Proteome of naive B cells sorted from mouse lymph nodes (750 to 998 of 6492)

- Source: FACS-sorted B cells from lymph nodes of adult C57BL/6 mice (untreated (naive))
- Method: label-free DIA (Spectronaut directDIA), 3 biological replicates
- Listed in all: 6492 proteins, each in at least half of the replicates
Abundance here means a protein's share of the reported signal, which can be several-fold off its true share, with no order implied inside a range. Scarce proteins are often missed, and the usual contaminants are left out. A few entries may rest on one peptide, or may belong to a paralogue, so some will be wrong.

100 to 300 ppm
Abce1 (ATP-binding cassette sub-family E member 1); Acad9 (Complex I assembly factor ACAD9, mitochondrial); Acads (Short-chain specific acyl-CoA dehydrogenase, mitochondrial); Acadvl (Very long-chain specific acyl-CoA dehydrogenase, mitochondrial); Acap1 (Arf-GAP with coiled-coil, ANK repeat and PH domain-containing protein 1); Acot9 (Acyl-coenzyme A thioesterase 9, mitochondrial); Adsl (Adenylosuccinate lyase); Ago1 (Protein argonaute-1); Ago2 (Protein argonaute-2); Ahnak (E9AHNAK nucleoprotein (desmoyokin)); Ahsa1 (Activator of 90 kDa heat shock protein ATPase homolog 1); Aifm1 (Apoptosis-inducing factor 1, mitochondrial); Ak2 (Adenylate kinase 2, mitochondrial); Ankfy1 (Rabankyrin-5); Ankrd44 (Serine/threonine-protein phosphatase 6 regulatory ankyrin repeat subunit B); Ap1g1 (AP-1 complex subunit gamma-1); Ap2b1 (AP-2 complex subunit beta); Apeh (Acylamino-acid-releasing enzyme); Arhgap30 (Rho GTPase-activating protein 30); Arhgef6 (Rho guanine nucleotide exchange factor 6); Arid1a (AT-rich interactive domain-containing protein 1A); Arl8a (ADP-ribosylation factor-like protein 8A); Atp2a2 (Sarcoplasmic/endoplasmic reticulum calcium ATPase 2); Atp5mg (ATP synthase F(0) complex subunit g, mitochondrial); Atp6v1a (V-type proton ATPase catalytic subunit A); Atp6v1b2 (V-type proton ATPase subunit B, brain isoform).
Bcap31 (B-cell receptor-associated protein 31); Bcas2 (Pre-mRNA-splicing factor SPF27); Btf3 (Transcription factor BTF3); Bzw1 (eIF5-mimic protein 2); Cacybp (Calcyclin-binding protein); Camk2d (Calcium/calmodulin-dependent protein kinase type II subunit delta); Capns1 (Calpain small subunit 1); Card11 (Caspase recruitment domain-containing protein 11); Cd2ap (CD2-associated protein); Cd38 (ADP-ribosyl cyclase/cyclic ADP-ribose hydrolase 1); Cd79b (B-cell antigen receptor complex-associated protein beta chain); Chtop (Chromatin target of PRMT1 protein); Clint1 (Clathrin interactor 1); Clta (Clathrin light chain A); Cmpk2 (UMP-CMP kinase 2, mitochondrial); Cnbp (CCHC-type zinc finger nucleic acid binding protein); Copg1 (Coatomer subunit gamma-1); Cpsf2 (Cleavage and polyadenylation specificity factor subunit 2); Cpt1a (Carnitine O-palmitoyltransferase 1, liver isoform); Cstf2 (Cleavage stimulation factor subunit 2); Ctcf (Transcriptional repressor CTCF); Ctps2 (CTP synthase 2); Ctss (Cathepsin S); Cyria (CYFIP-related Rac1 interactor A); Dctn1 (Dynactin subunit 1); Dctn2 (Dynactin subunit 2).
Ddt (D-dopachrome decarboxylase); Ddx23 (D3Z0RNA helicase); Ddx42 (ATP-dependent RNA helicase DDX42); Diaph1 (Protein diaphanous homolog 1); Dlst (Dihydrolipoyllysine-residue succinyltransferase component of 2-oxoglutarate dehydrogenase complex, mitochondrial); Dnaja1 (DnaJ homolog subfamily A member 1); Dnm1l (Dynamin-1-like protein); Dnmt1 (DNA (cytosine-5)-methyltransferase 1); Dsp (Desmoplakin); Efr3a (Protein EFR3 homolog A); Eif2s2 (Eukaryotic translation initiation factor 2 subunit 2); Eif3d (Eukaryotic translation initiation factor 3 subunit D); Eif3i (Eukaryotic translation initiation factor 3 subunit I); Eif6 (Eukaryotic translation initiation factor 6); Emd (Emerin); Epb41l2 (Band 4.1-like protein 2); Erh (Enhancer of rudimentary homolog); Fam107b (Protein FAM107B); Fam98b (Protein FAM98B); Fkbp3 (Peptidyl-prolyl cis-trans isomerase FKBP3); Fnbp1 (Formin-binding protein 1); Frg1 (Protein FRG1); Fth1 (Ferritin heavy chain); G3bp1 (Ras GTPase-activating protein-binding protein 1); Gar1 (H/ACA ribonucleoprotein complex subunit 1); Gatd3 (Glutamine amidotransferase-like class 1 domain-containing protein 3, mitochondrial).
Gdi1 (Rab GDP dissociation inhibitor alpha); Gemin5 (Gem-associated protein 5); Gimap1 (GTPase IMAP family member 1); Gimap8 (GTPase IMAP family member 8); Gimap9 (GTPase IMAP family member 9); Git2 (ARF GTPase-activating protein GIT2); Gls (Glutaminase kidney isoform, mitochondrial); Gmps (GMP synthase [glutamine-hydrolyzing]); Grhpr (Glyoxylate reductase/hydroxypyruvate reductase); Grk2 (Beta-adrenergic receptor kinase 1); Gtpbp4 (GTP-binding protein 4); H2bc14 (Histone H2B type 1-M); Haao (3-hydroxyanthranilate 3,4-dioxygenase); Hadh (Hydroxyacyl-coenzyme A dehydrogenase, mitochondrial); Hars1 (Histidine--tRNA ligase, cytoplasmic); Hba (Hemoglobin subunit alpha); Hbb-b1 (Hemoglobin subunit beta-1); Heatr1 (G3X9HEAT repeat-containing protein 1); Helz2 (3'-5' exoribonuclease HELZ2); Hsd17b10 (3-hydroxyacyl-CoA dehydrogenase type-2); Hspa1a (Heat shock 70 kDa protein 1A); Hvcn1 (Voltage-gated hydrogen channel 1); Iars1 (Isoleucine--tRNA ligase, cytoplasmic); Iars2 (Isoleucine--tRNA ligase, mitochondrial); Idh2 (Isocitrate dehydrogenase [NADP], mitochondrial); Ifi203 (Interferon-activable protein 203).
Igkc (Immunoglobulin kappa constant); Impdh2 (Inosine-5'-monophosphate dehydrogenase 2); Kars1 (Lysine--tRNA ligase); Khdrbs1 (KH domain-containing, RNA-binding, signal transduction-associated protein 1); Kif5b (Kinesin-1 heavy chain); Letm1 (Mitochondrial proton/calcium exchanger protein); Lonp1 (Lon protease homolog, mitochondrial); Lpxn (Leupaxin); Lrrc47 (Leucine-rich repeat-containing protein 47); Lrrc59 (Leucine-rich repeat-containing protein 59); Lsm2 (U6 snRNA-associated Sm-like protein LSm2); Lsm4 (U6 snRNA-associated Sm-like protein LSm4); Ly6d (Lymphocyte antigen 6D); Lypla2 (Acyl-protein thioesterase 2); Map4 (Microtubule-associated protein 4); Mars1 (Methionine--tRNA ligase, cytoplasmic); Mbnl1 (Muscleblind-like protein 1); Me2 (NAD-dependent malic enzyme, mitochondrial); Mtap (S-methyl-5'-thioadenosine phosphorylase); Mtdh (Protein LYRIC); Mtrex (Exosome RNA helicase MTR4); Nampt (Nicotinamide phosphoribosyltransferase); Nap1l4 (Nucleosome assembly protein 1-like 4); Nars1 (Asparagine--tRNA ligase, cytoplasmic); Nasp (Nuclear autoantigenic sperm protein); Ncbp1 (Nuclear cap-binding protein subunit 1).
Ncf1 (Neutrophil cytosol factor 1); Ncf4 (Neutrophil cytosol factor 4); Ndufa4 (Cytochrome c oxidase subunit NDUFA4); Ndufv1 (NADH dehydrogenase [ubiquinone] flavoprotein 1, mitochondrial); Nfkb1 (Nuclear factor NF-kappa-B p105 subunit); Nfkb2 (Nuclear factor NF-kappa-B p100 subunit); Npepps (Puromycin-sensitive aminopeptidase); Nsun2 (RNA cytosine C(5)-methyltransferase NSUN2); Nt5c (5'(3')-deoxyribonucleotidase, cytosolic type); Nucks1 (Nuclear ubiquitous casein and cyclin-dependent kinase substrate 1); Nup205 (B9Nucleoporin 205); Nup93 (Nuclear pore complex protein Nup93); Nup98 (Nuclear pore complex protein Nup98-Nup96); Nxf1 (Nuclear RNA export factor 1); Ostf1 (Osteoclast-stimulating factor 1); Otub1 (Ubiquitin thioesterase OTUB1); Pabpc4 (Q6Polyadenylate-binding protein); Pabpn1 (Polyadenylate-binding protein 2); Pafah1b3 (Platelet-activating factor acetylhydrolase IB subunit alpha1); Paics (Bifunctional phosphoribosylaminoimidazole carboxylase/phosphoribosylaminoimidazole succinocarboxamide synthetase); Pdcd10 (Programmed cell death protein 10); Pdp1 ([Pyruvate dehydrogenase [acetyl-transferring]]-phosphatase 1, mitochondrial); Pgm1 (Phosphoglucomutase-1); Pik3cg (Phosphatidylinositol 4,5-bisphosphate 3-kinase catalytic subunit gamma isoform); Plek (Pleckstrin); Plrg1 (Pleiotropic regulator 1).
Poldip3 (Polymerase delta-interacting protein 3); Ppid (Peptidyl-prolyl cis-trans isomerase D); Ppm1g (Protein phosphatase 1G); Ppp1ca (Serine/threonine-protein phosphatase PP1-alpha catalytic subunit); Ppp1r12a (Protein phosphatase 1 regulatory subunit 12A); Ppp1r7 (Protein phosphatase 1 regulatory subunit 7); Ppp2r2a (Serine/threonine-protein phosphatase 2A 55 kDa regulatory subunit B alpha isoform); Prep (Prolyl endopeptidase); Prkd2 (Serine/threonine-protein kinase D2); Prpf31 (U4/U6 small nuclear ribonucleoprotein Prp31); Prpf40a (Pre-mRNA-processing factor 40 homolog A); Psmc4 (26S proteasome regulatory subunit 6B); Psmd12 (26S proteasome non-ATPase regulatory subunit 12); Psmd13 (26S proteasome non-ATPase regulatory subunit 13); Psmd6 (26S proteasome non-ATPase regulatory subunit 6); Pspc1 (Paraspeckle component 1); Ptpn1 (Tyrosine-protein phosphatase non-receptor type 1); Pygb (Glycogen phosphorylase, brain form); Qars1 (Glutamine--tRNA ligase); Rab1a (Ras-related protein Rab-1A); Rab1b (Ras-related protein Rab-1B); Rab2a (Ras-related protein Rab-2A); Rab4b (Ras-related protein Rab-4B); Rab5a (Ras-related protein Rab-5A); Rab5c (Ras-related protein Rab-5C); Rad21 (Double-strand-break repair protein rad21 homolog).
Ranbp1 (Ran-specific GTPase-activating protein); Rangap1 (Ran GTPase-activating protein 1); Rap1b (Ras-related protein Rap-1b); Rassf2 (Ras association domain-containing protein 2); Rbm8a (RNA-binding protein 8A); Rcsd1 (CapZ-interacting protein); Rpa1 (Replication protein A 70 kDa DNA-binding subunit); Rpl13a (Large ribosomal subunit protein uL13); Rpl19 (Large ribosomal subunit protein eL19); Rpl29 (Large ribosomal subunit protein eL29); Rpl34 (Large ribosomal subunit protein eL34); Rpl37a (Large ribosomal subunit protein eL43); Rpl38 (Large ribosomal subunit protein eL38); Rps15 (Small ribosomal subunit protein uS19); Rps24 (Small ribosomal subunit protein eS24); Rps27l (Small ribosomal subunit protein eS27-like); Rps6ka3 (Ribosomal protein S6 kinase alpha-3); Rrbp1 (Ribosome-binding protein 1); Rsl1d1 (Ribosomal L1 domain-containing protein 1); RtcA (RNA 3'-terminal phosphate cyclase); RTRAF (RNA transcription, translation and transport factor protein); Sap18 (Histone deacetylase complex subunit SAP18); Sart1 (U4/U6.U5 tri-snRNP-associated protein 1); Sdhb (Succinate dehydrogenase [ubiquinone] iron-sulfur subunit, mitochondrial); Sec23b (Protein transport protein Sec23B); Sec24c (G3Sec24 related gene family, member C (S. cerevisiae)).
Sfn (14-3-3 protein sigma); Sfxn3 (Sideroflexin-3); Sin3a (Paired amphipathic helix protein Sin3a); Slc25a4 (ADP/ATP translocase 1); Smarcc1 (SWI/SNF complex subunit SMARCC1); Snrnp40 (U5 small nuclear ribonucleoprotein 40 kDa protein); Snrpg (Small nuclear ribonucleoprotein G); Snw1 (SNW domain-containing protein 1); Snx3 (Sorting nexin-3); Snx6 (Sorting nexin-6); Snx9 (Sorting nexin-9); Sod2 (Superoxide dismutase [Mn], mitochondrial); Son (Protein SON); Srp72 (F8Signal recognition particle subunit SRP72); Srsf5 (Serine/arginine-rich splicing factor 5); Supt6h (Transcription elongation factor SPT6); Tfam (Transcription factor A, mitochondrial); Thop1 (Thimet oligopeptidase); Thumpd1 (THUMP domain-containing protein 1); Tma7 (Translation machinery-associated protein 7); Tnpo1 (Transportin-1); Top2a (DNA topoisomerase 2-alpha); Tpd52 (Tumor protein D52); Tpp2 (Tripeptidyl-peptidase 2); Trip12 (E3 ubiquitin-protein ligase TRIP12); Tubb6 (Tubulin beta-6 chain).
Txn (Thioredoxin); Txnl1 (Thioredoxin-like protein 1); U2af1 (Splicing factor U2AF 35 kDa subunit); U2surp (U2 snRNP-associated SURP motif-containing protein); Ubr4 (E3 ubiquitin-protein ligase UBR4); Uchl3 (Ubiquitin carboxyl-terminal hydrolase isozyme L3); Upf1 (Regulator of nonsense transcripts 1); Uso1 (General vesicular transport factor p115); Usp14 (Ubiquitin carboxyl-terminal hydrolase 14); Usp9x (Ubiquitin carboxyl-terminal hydrolase 9X); Vapa (Vesicle-associated membrane protein-associated protein A); Was (Actin nucleation-promoting factor WAS); Wdr5 (WD repeat-containing protein 5); Wipf1 (WAS/WASL-interacting protein family member 1); Znf207 (BUB3-interacting and GLEBS motif-containing protein ZNF207).